Sus scrofa SGPL1 Sphingosine-1-phosphate lyase 1

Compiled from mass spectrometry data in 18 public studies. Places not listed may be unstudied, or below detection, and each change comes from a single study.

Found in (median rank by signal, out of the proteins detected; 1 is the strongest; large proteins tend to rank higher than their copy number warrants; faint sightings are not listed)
  bladder urothelium | rank 120 of 490 (1 study)
  pituitary gland | rank 750 of 6400 (1 study)
  cecum | rank 610 of 3500 (1 study)
  oocytes | rank 490 of 1700 (1 study)
  anterior pituitary cells | rank 1000 of 6400 (1 study)
  proximal colon | rank 820 of 3500 (1 study)
  stomach fundus | rank 700 of 2400 (1 study)
  stomach pylorus | rank 800 of 3000 (1 study)
  pancreatic ductal organoids | rank 1400 of 8300 (1 study)
  pancreas | rank 1300 of 6500 (2 studies, 940 to 1600)
  distal colon | rank 970 of 3200 (1 study)
  jejunum | rank 1100 of 3500 (1 study)
  lung | rank 1600 of 6100 (1 study)
  IPEC-J2 cells (Sus scrofa with Salmonella enterica) | rank 960 of 2100 (1 study)
  endometrium | rank 1500 of 5100 (1 study)
  IPEC-J2 cells | rank 1000 of 2000 (1 study)
  granulosa cells | rank 1400 of 3700 (2 studies, 1000 to 1900)
  liver | rank 1800 of 5600 (1 study)
  left atrium | rank 1800 of 5200 (1 study)
  duodenum | rank 1700 of 3500 (1 study)
  right ventricle | rank 2000 of 5000 (1 study)
  peripheral blood mononuclear cells | rank 1700 of 2800 (1 study)
  left ventricle | rank 2200 of 5000 (1 study)
  right atrium | rank 2300 of 5200 (1 study)
  longissimus dorsi muscle | rank 2600 of 5100 (1 study)
  kidney | rank 2200 of 3300 (1 study)